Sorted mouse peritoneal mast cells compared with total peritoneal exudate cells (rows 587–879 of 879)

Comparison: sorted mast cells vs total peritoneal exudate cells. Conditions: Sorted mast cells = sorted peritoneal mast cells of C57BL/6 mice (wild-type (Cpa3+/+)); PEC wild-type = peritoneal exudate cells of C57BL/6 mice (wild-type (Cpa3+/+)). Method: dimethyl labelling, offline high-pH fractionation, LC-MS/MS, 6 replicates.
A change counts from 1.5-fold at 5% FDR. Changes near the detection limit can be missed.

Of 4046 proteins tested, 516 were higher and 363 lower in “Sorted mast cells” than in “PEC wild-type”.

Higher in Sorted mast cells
Gene,Name,Fold change,Consistent replicates
Itgb7,Integrin beta-7,2.3x,6/6
Lgals9,Galectin-9,2.3x,6/6
Psat1,Phosphoserine aminotransferase,2.3x,6/6
Got1,"Aspartate aminotransferase, cytoplasmic",2.3x,6/6
Cblb,E3 ubiquitin-protein ligase CBL-B,2.3x,5/5
Vamp8,Vesicle-associated membrane protein 8,2.3x,6/6
Vps29,Vacuolar protein sorting-associated protein 29,2.3x,6/6
Sgpl1,Sphingosine-1-phosphate lyase 1,2.2x,6/6
Rdh14,Retinol dehydrogenase 14,2.2x,4/4
Rheb,GTP-binding protein Rheb,2.2x,5/5
Pip4k2a,Phosphatidylinositol 5-phosphate 4-kinase type-2 alpha,2.2x,6/6
Sec62,Translocation protein SEC62,2.2x,6/6
Ttll12,Tubulin--tyrosine ligase-like protein 12,2.2x,6/6
Krt18,"Keratin, type I cytoskeletal 18",2.2x,3/3
Ppp1cc,Serine/threonine-protein phosphatase PP1-gamma catalytic subunit,2.2x,6/6
Mcm5,DNA replication licensing factor MCM5,2.2x,5/6
Ak2,"Adenylate kinase 2, mitochondrial",2.2x,6/6
Lamp2,Lysosome-associated membrane glycoprotein 2,2.2x,6/6
Ero1a,ERO1-like protein alpha,2.2x,5/5
Akr1e2,"1,5-anhydro-D-fructose reductase",2.2x,6/6
Oxsm,"3-oxoacyl-[acyl-carrier-protein] synthase, mitochondrial",2.2x,6/6
Pi4k2a,Phosphatidylinositol 4-kinase type 2-alpha,2.2x,5/5
Tsg101,Tumor susceptibility gene 101 protein,2.2x,6/6
Abhd16a,Phosphatidylserine lipase ABHD16A,2.2x,4/4
Lmna,Prelamin-A/C,2.2x,6/6
Alad,Delta-aminolevulinic acid dehydratase,2.2x,5/5
Acsl5,Long-chain-fatty-acid--CoA ligase 5,2.2x,6/6
Stub1,E3 ubiquitin-protein ligase CHIP,2.2x,3/3
Clic1,Chloride intracellular channel protein 1,2.2x,6/6
Arf6,ADP-ribosylation factor 6,2.2x,4/4
Pip4k2c,Phosphatidylinositol 5-phosphate 4-kinase type-2 gamma,2.2x,4/4
Babam1,BRISC and BRCA1-A complex member 1,2.2x,6/6
Dock11,Dedicator of cytokinesis protein 11,2.2x,6/6
Glud1,"Glutamate dehydrogenase 1, mitochondrial",2.2x,6/6
Fdxr,"NADPH:adrenodoxin oxidoreductase, mitochondrial",2.1x,6/6
Banf1,Barrier-to-autointegration factor,2.1x,6/6
Eefsec,Selenocysteine-specific elongation factor,2.1x,5/6
Cul1,Cullin-1,2.1x,6/6
Dhrs7,Dehydrogenase/reductase SDR family member 7,2.1x,6/6
Msra,Mitochondrial peptide methionine sulfoxide reductase,2.1x,5/6
Plaa,Phospholipase A-2-activating protein,2.1x,6/6
Pafah1b3,Platelet-activating factor acetylhydrolase IB subunit alpha1,2.1x,6/6
Rmdn3,Regulator of microtubule dynamics protein 3,2.1x,5/5
Lnpep,Leucyl-cystinyl aminopeptidase,2.1x,6/6
Mindy1,Ubiquitin carboxyl-terminal hydrolase MINDY-1,2.1x,6/6
Vps26a,Vacuolar protein sorting-associated protein 26A,2.1x,6/6
Cd47,Leukocyte surface antigen CD47,2.1x,6/6
Septin7,Septin,2.1x,5/6
Eci2,Enoyl-CoA delta isomerase 2,2.1x,6/6
Blvra,Biliverdin reductase A,2.1x,6/6
Rgs10,Regulator of G-protein signaling 10,2.1x,6/6
Npc1,NPC intracellular cholesterol transporter 1,2.1x,6/6
Tsc22d4,TSC22 domain family protein 4,2.1x,6/6
Atp6v0a1,V-type proton ATPase 116 kDa subunit a 1,2.1x,6/6
Tsn,Translin,2.1x,6/6
Ide,Insulin-degrading enzyme,2.1x,6/6
Fv4,MLV-related proviral Env polyprotein,2.1x,6/6
Mien1,Migration and invasion enhancer 1,2.1x,5/5
Gatd3,"Glutamine amidotransferase-like class 1 domain-containing protein 3, mitochondrial",2.1x,6/6
Gaa,Lysosomal alpha-glucosidase,2.1x,4/4
Mcm7,DNA replication licensing factor MCM7,2x,4/4
Gbp2,Guanylate-binding protein 2,2x,6/6
Arhgap25,Rho GTPase-activating protein 25,2x,6/6
Pgm2,Phosphopentomutase,2x,6/6
Ywhaq,14-3-3 protein theta,2x,6/6
Eef1a1,Elongation factor 1-alpha 1,2x,6/6
Rnasel,2-5A-dependent ribonuclease,2x,5/5
Rbbp7,Histone-binding protein RBBP7,2x,6/6
Itpr2,"Inositol 1,4,5-trisphosphate-gated calcium channel ITPR2",2x,6/6
Sec23a,Protein transport protein Sec23A,2x,5/5
Syne3,Nesprin-3,2x,6/6
Cdc16,Cell division cycle protein 16 homolog,2x,6/6
Ywhaz,14-3-3 protein zeta/delta,2x,6/6
Acads,"Short-chain specific acyl-CoA dehydrogenase, mitochondrial",2x,6/6
Adh5,Alcohol dehydrogenase class-3,2x,6/6
Prkcb,Protein kinase C beta type,2x,6/6
Glb1,Beta-galactosidase,2x,6/6
Nlrx1,NLR family member X1,2x,6/6
Lpcat3,Lysophospholipid acyltransferase 5,2x,4/4
Nudcd3,NudC domain-containing protein 3,2x,6/6
Aldh4a1,"Delta-1-pyrroline-5-carboxylate dehydrogenase, mitochondrial",2x,5/6
Rac2,Ras-related C3 botulinum toxin substrate 2,2x,6/6
Pgrmc2,Membrane-associated progesterone receptor component 2,2x,6/6
Glo1,Lactoylglutathione lyase,2x,6/6
Ptpa,Serine/threonine-protein phosphatase 2A activator,2x,6/6
Arl6ip5,PRA1 family protein 3,2x,6/6
Flot1,Flotillin-1,1.9x,6/6
Arf2,ADP-ribosylation factor 2,1.9x,6/6
Cr1l,Complement component receptor 1-like protein,1.9x,6/6
Naxe,NAD(P)H-hydrate epimerase,1.9x,6/6
Phpt1,14 kDa phosphohistidine phosphatase,1.9x,6/6
Ahcy,Adenosylhomocysteinase,1.9x,6/6
Dynll2,"Dynein light chain 2, cytoplasmic",1.9x,6/6
Vps35,Vacuolar protein sorting-associated protein 35,1.9x,6/6
Ganab,Neutral alpha-glucosidase AB,1.9x,6/6
Prkcsh,Glucosidase 2 subunit beta,1.9x,6/6
Mtx2,Metaxin-2,1.9x,5/5
Hsd17b12,Very-long-chain 3-oxoacyl-CoA reductase,1.9x,6/6
Ccdc88b,Coiled-coil domain-containing protein 88B,1.9x,6/6
Stat5a,Signal transducer and activator of transcription 5A,1.9x,5/6
Rap1a,Ras-related protein Rap-1A,1.9x,5/6
Glipr2,Golgi-associated plant pathogenesis-related protein 1,1.9x,6/6
Hsdl1,Inactive hydroxysteroid dehydrogenase-like protein 1,1.9x,6/6
Vdac2,Non-selective voltage-gated ion channel VDAC2,1.9x,6/6
Flii,Protein flightless-1 homolog,1.9x,6/6
Ghitm,Growth hormone-inducible transmembrane protein,1.9x,5/5
Immt,MICOS complex subunit Mic60,1.9x,6/6
Prkca,Protein kinase C alpha type,1.9x,5/5
Impa1,Inositol monophosphatase 1,1.9x,6/6
Aldh16a1,Aldehyde dehydrogenase family 16 member A1,1.9x,6/6
Cbr1,Carbonyl reductase [NADPH] 1,1.9x,5/6
Me2,"NAD-dependent malic enzyme, mitochondrial",1.9x,6/6
Prrc1,Protein PRRC1,1.9x,6/6
Pgm1,Phosphoglucomutase-1,1.9x,6/6
Capn1,Calpain-1 catalytic subunit,1.9x,6/6
Ndrg3,Protein NDRG3,1.9x,4/4
Pcmt1,Protein-L-isoaspartate(D-aspartate) O-methyltransferase,1.9x,6/6
Acat1,"Acetyl-CoA acetyltransferase, mitochondrial",1.9x,6/6
Golga2,Golgin subfamily A member 2,1.8x,6/6
Dld,"Dihydrolipoyl dehydrogenase, mitochondrial",1.8x,6/6
Mcur1,Mitochondrial calcium uniporter regulator 1,1.8x,4/4
Actr1a,Alpha-centractin,1.8x,6/6
Ptgr2,Prostaglandin reductase 2,1.8x,6/6
Scamp3,Secretory carrier-associated membrane protein 3,1.8x,6/6
Vapb,Vesicle-associated membrane protein-associated protein B,1.8x,5/6
Acp1,Low molecular weight phosphotyrosine protein phosphatase,1.8x,5/5
Gps1,COP9 signalosome complex subunit 1,1.8x,6/6
Cops5,COP9 signalosome complex subunit 5,1.8x,5/5
Rhoa,Transforming protein RhoA,1.8x,6/6
Vamp7,Vesicle-associated membrane protein 7,1.8x,6/6
Sacm1l,Phosphatidylinositol-3-phosphatase SAC1,1.8x,6/6
Ccar2,Cell cycle and apoptosis regulator protein 2,1.8x,5/6
Amdhd2,N-acetylglucosamine-6-phosphate deacetylase,1.8x,5/6
Tbcd,Tubulin-specific chaperone D,1.8x,6/6
Fh,"Fumarate hydratase, mitochondrial",1.8x,6/6
Psmb6,Proteasome subunit beta type-6,1.8x,6/6
Itpa,Inosine triphosphate pyrophosphatase,1.8x,6/6
Rmdn1,Regulator of microtubule dynamics protein 1,1.8x,6/6
Tollip,Toll-interacting protein,1.8x,6/6
Ppm1b,Protein phosphatase 1B,1.8x,5/5
Gstp1/Gstp2,Glutathione S-transferase P 1,1.8x,6/6
Pitrm1,"Presequence protease, mitochondrial",1.8x,6/6
Gnai3,Guanine nucleotide-binding protein G(i) subunit alpha-3,1.8x,6/6
Capns1,Calpain small subunit 1,1.8x,6/6
Nae1,NEDD8-activating enzyme E1 regulatory subunit,1.8x,6/6
Cyria,CYFIP-related Rac1 interactor A,1.8x,5/6
Slc25a1,"Tricarboxylate transport protein, mitochondrial",1.8x,6/6
Bphl,Serine hydrolase BPHL,1.8x,5/5
Dctn1,Dynactin subunit 1,1.8x,6/6
Scly,Selenocysteine lyase,1.8x,6/6
Actr10,Actin-related protein 10,1.8x,6/6
Tp53bp1,TP53-binding protein 1,1.8x,6/6
Tmx3,Protein disulfide-isomerase TMX3,1.7x,6/6
Pygb,"Glycogen phosphorylase, brain form",1.7x,6/6
Nudt2,Bis(5'-nucleosyl)-tetraphosphatase [asymmetrical],1.7x,5/6
Sdha,"Succinate dehydrogenase [ubiquinone] flavoprotein subunit, mitochondrial",1.7x,6/6
St13,Hsc70-interacting protein,1.7x,6/6
Arhgdib,Rho GDP-dissociation inhibitor 2,1.7x,6/6
Aars1,"Alanine--tRNA ligase, cytoplasmic",1.7x,6/6
Ttc38,Tetratricopeptide repeat protein 38,1.7x,6/6
Tmem33,Transmembrane protein 33,1.7x,5/5
Idh2,"Isocitrate dehydrogenase [NADP], mitochondrial",1.7x,6/6
Tacc1,Transforming acidic coiled-coil-containing protein 1,1.7x,6/6
Plpbp,Pyridoxal phosphate homeostasis protein,1.7x,6/6
Pafah1b1,Platelet-activating factor acetylhydrolase IB subunit beta,1.7x,6/6
Tmem30a,Cell cycle control protein 50A,1.7x,6/6
Npepps,Puromycin-sensitive aminopeptidase,1.7x,6/6
Lman2,Vesicular integral-membrane protein VIP36,1.7x,6/6
Yars1,"Tyrosine--tRNA ligase, cytoplasmic",1.7x,6/6
Nqo2,Ribosyldihydronicotinamide dehydrogenase [quinone],1.7x,6/6
Stag2,Cohesin subunit SA-2,1.7x,6/6
Sun2,SUN domain-containing protein 2,1.7x,5/6
Zmpste24,CAAX prenyl protease 1 homolog,1.7x,6/6
H2az2/H2az1,Histone H2A.V,1.7x,6/6
Apool,MICOS complex subunit Mic27,1.7x,6/6
Spcs3,Signal peptidase complex subunit 3,1.7x,6/6
Ppp6r1,Serine/threonine-protein phosphatase 6 regulatory subunit 1,1.7x,5/6
Ap1b1,AP-1 complex subunit beta-1,1.7x,6/6
Pycr3,Pyrroline-5-carboxylate reductase 3,1.7x,6/6
Ddt,D-dopachrome decarboxylase,1.7x,6/6
Nherf1,Na(+)/H(+) exchange regulatory cofactor NHE-RF1,1.7x,6/6
QNG1,Queuosine 5'-phosphate N-glycosylase/hydrolase,1.7x,6/6
Dctn3,Dynactin subunit 3,1.7x,6/6
Rab35,Ras-related protein Rab-35,1.7x,6/6
Dctn4,Dynactin subunit 4,1.7x,6/6
Myl6,Myosin light polypeptide 6,1.7x,6/6
Crlf3,Cytokine receptor-like factor 3,1.7x,6/6
Aldh6a1,"Methylmalonate-semialdehyde/malonate-semialdehyde dehydrogenase [acylating], mitochondrial",1.7x,6/6
Tnpo3,Transportin-3,1.6x,6/6
Ywhae,14-3-3 protein epsilon,1.6x,6/6
Ankrd44,Serine/threonine-protein phosphatase 6 regulatory ankyrin repeat subunit B,1.6x,6/6
Mcm6,DNA replication licensing factor MCM6,1.6x,6/6
Gfus,GDP-L-fucose synthase,1.6x,6/6
Aldoa,Fructose-bisphosphate aldolase A,1.6x,6/6
Fdps,Farnesyl pyrophosphate synthase,1.6x,6/6
Pstpip2,Proline-serine-threonine phosphatase-interacting protein 2,1.6x,6/6
Kdm1a,Lysine-specific histone demethylase 1A,1.6x,6/6
Cyp20a1,Cytochrome P450 20A1,1.6x,6/6
Ppm1a,Protein phosphatase 1A,1.6x,6/6
Atp5pb,"ATP synthase peripheral stalk subunit b, mitochondrial",1.6x,6/6
Dcps,m7GpppX diphosphatase,1.6x,5/6
Mical1,[F-actin]-monooxygenase MICAL1,1.6x,6/6
Atp5mk,"ATP synthase F(0) complex subunit k, mitochondrial",1.6x,6/6
Gtf2i,General transcription factor II-I,1.6x,6/6
Vdac3,Non-selective voltage-gated ion channel VDAC3,1.6x,6/6
Commd7,COMM domain-containing protein 7,1.6x,6/6
Rad21,Double-strand-break repair protein rad21 homolog,1.6x,6/6
Rps27a/Uba52/Ubb/…,Ubiquitin-ribosomal protein eS31 fusion protein,1.6x,6/6
Rab5b,Ras-related protein Rab-5B,1.6x,6/6
Ruvbl1,RuvB-like 1,1.6x,6/6
Elmo1,Engulfment and cell motility protein 1,1.6x,6/6
Gmppa,Mannose-1-phosphate guanylyltransferase regulatory subunit alpha,1.5x,6/6
Cyfip2,Cytoplasmic FMR1-interacting protein 2,1.5x,6/6
Ldah,Lipid droplet-associated hydrolase,1.5x,6/6
Mesd,LRP chaperone MESD,1.5x,6/6
Lap3,Cytosol aminopeptidase,1.5x,6/6
Esd,S-formylglutathione hydrolase,1.5x,6/6
Chchd3,MICOS complex subunit Mic19,1.5x,6/6
Sri,Sorcin,1.5x,6/6
Smc1a,Structural maintenance of chromosomes protein 1A,1.5x,6/6
Mat2a,S-adenosylmethionine synthase isoform type-2,1.5x,6/6
Pgk1,Phosphoglycerate kinase 1,1.5x,6/6
Sgta,Small glutamine-rich tetratricopeptide repeat-containing protein alpha,1.5x,6/6

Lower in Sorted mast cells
Gene,Protein name,Fold change,Consistent replicates
Add1,Alpha-adducin,1.8x,6/6
Cast,Calpastatin,1.8x,6/6
Rpl15,Large ribosomal subunit protein eL15,1.8x,6/6
Il16,Pro-interleukin-16,1.8x,6/6
Scp2,Sterol carrier protein 2,1.8x,6/6
Rpl32,Large ribosomal subunit protein eL32,1.8x,6/6
Itga4,Integrin alpha-4,1.7x,5/5
Rrbp1,Ribosome-binding protein 1,1.7x,6/6
Pdlim5,PDZ and LIM domain protein 5,1.7x,6/6
Arhgef1,Rho guanine nucleotide exchange factor 1,1.7x,6/6
Cyfip1,Cytoplasmic FMR1-interacting protein 1,1.7x,6/6
Gvin1,Interferon-induced very large GTPase 1,1.7x,6/6
Sucla2,"Succinate--CoA ligase [ADP-forming] subunit beta, mitochondrial",1.7x,6/6
Ahnak,AHNAK nucleoprotein,1.7x,6/6
Snx6,Sorting nexin-6,1.7x,5/6
Tpd52l2,Tumor protein D54,1.7x,6/6
Cmpk2,"UMP-CMP kinase 2, mitochondrial",1.7x,6/6
Qki,KH domain-containing RNA-binding protein QKI,1.7x,6/6
Tmcc1,Transmembrane and coiled-coil domains protein 1,1.7x,5/5
Snd1,Staphylococcal nuclease domain-containing protein 1,1.7x,6/6
Baiap2,BAR/IMD domain-containing adapter protein 2,1.7x,6/6
Pin4,Peptidyl-prolyl cis-trans isomerase NIMA-interacting 4,1.7x,5/5
Rpl4,Large ribosomal subunit protein uL4,1.7x,6/6
Rbm8a,RNA-binding protein 8A,1.7x,6/6
Ltbp1,Latent-transforming growth factor beta-binding protein 1,1.7x,6/6
Pes1,Pescadillo homolog,1.7x,6/6
Coq6,"Ubiquinone biosynthesis monooxygenase COQ6, mitochondrial",1.7x,5/5
Surf6,Surfeit locus protein 6,1.7x,6/6
Mybbp1a,Myb-binding protein 1A,1.7x,6/6
Acaca,Acetyl-CoA carboxylase 1,1.7x,6/6
Erp29,Endoplasmic reticulum resident protein 29,1.6x,6/6
Tomm34,Mitochondrial import receptor subunit TOM34,1.6x,6/6
Mthfd1l,"Monofunctional C1-tetrahydrofolate synthase, mitochondrial",1.6x,6/6
Dnajc3,DnaJ homolog subfamily C member 3,1.6x,6/6
Mmut,"Methylmalonyl-CoA mutase, mitochondrial",1.6x,6/6
Tbca,Tubulin-specific chaperone A,1.6x,6/6
Borcs5,BLOC-1-related complex subunit 5,1.6x,6/6
Rpl21,Large ribosomal subunit protein eL21,1.6x,6/6
Npm1,Nucleophosmin,1.6x,5/6
Tsfm,"Elongation factor Ts, mitochondrial",1.6x,6/6
Lrrc25,Leucine-rich repeat-containing protein 25,1.6x,5/6
Hnrnpa1,Heterogeneous nuclear ribonucleoprotein A1,1.6x,6/6
Rpl18,Large ribosomal subunit protein eL18,1.6x,6/6
Ppa1,Inorganic pyrophosphatase,1.6x,6/6
Eef1d,Elongation factor 1-delta,1.6x,6/6
Map4,Microtubule-associated protein 4,1.6x,6/6
Clint1,Clathrin interactor 1,1.6x,6/6
Ppp1r12a,Protein phosphatase 1 regulatory subunit 12A,1.6x,6/6
Lrrc59,Leucine-rich repeat-containing protein 59,1.6x,6/6
Rbm14,RNA-binding protein 14,1.6x,6/6
Rps16,Small ribosomal subunit protein uS9,1.6x,6/6
Abhd12,Lysophosphatidylserine lipase ABHD12,1.6x,6/6
Eif4a1,Eukaryotic initiation factor 4A-I,1.6x,6/6
Rps17,Small ribosomal subunit protein eS17,1.6x,6/6
Rcc2,Protein RCC2,1.6x,6/6
Rps2,Small ribosomal subunit protein uS5,1.6x,6/6
Fnbp1,Formin-binding protein 1,1.6x,6/6
Septin1,Septin-1,1.6x,6/6
Khdrbs1,"KH domain-containing, RNA-binding, signal transduction-associated protein 1",1.6x,6/6
Dnajc9,DnaJ homolog subfamily C member 9,1.6x,6/6
Atxn2l,Ataxin-2-like protein,1.6x,6/6
Eps15,Epidermal growth factor receptor substrate 15,1.5x,6/6
Rps4x,Small ribosomal subunit protein eS4,1.5x,6/6
Hspd1,"60 kDa heat shock protein, mitochondrial",1.5x,6/6
Uqcrb,Cytochrome b-c1 complex subunit 7,1.5x,6/6
Api5,Apoptosis inhibitor 5,1.5x,6/6
Pak2,Serine/threonine-protein kinase PAK 2,1.5x,6/6
Eno1,Alpha-enolase,1.5x,6/6
Myh9,Myosin-9,1.5x,6/6
Arpc5,Actin-related protein 2/3 complex subunit 5,1.5x,6/6